# Cavia porcellus talin-1 isoform X3 (TLN1) [H0UTV0]

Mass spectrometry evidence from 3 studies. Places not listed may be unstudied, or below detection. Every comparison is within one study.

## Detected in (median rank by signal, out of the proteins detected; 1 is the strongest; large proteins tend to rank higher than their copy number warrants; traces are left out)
choroid | no. 11 of 6700 (1 study)
sclera | no. 14 of 6100 (1 study)
cochlea | no. 94 of 1300 (1 study)
retina | no. 600 of 6600 (1 study)

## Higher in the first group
aortic constriction plus isoproterenol heart failure vs sham control, in left ventricle free wall of guinea pig hearts: 1.4x (n=4)

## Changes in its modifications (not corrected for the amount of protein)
S1631 phosphorylation (XP_013008761.1): aortic constriction plus isoproterenol heart failure vs sham control, in left ventricle free wall of guinea pig hearts: 1.4x lower (n=4)
S2040 phosphorylation (XP_013008761.1): aortic constriction plus isoproterenol heart failure vs sham control, in left ventricle free wall of guinea pig hearts: 2x higher (n=4)
T1263 phosphorylation (XP_013008761.1): aortic constriction plus isoproterenol heart failure vs sham control, in left ventricle free wall of guinea pig hearts: 2x lower (n=4)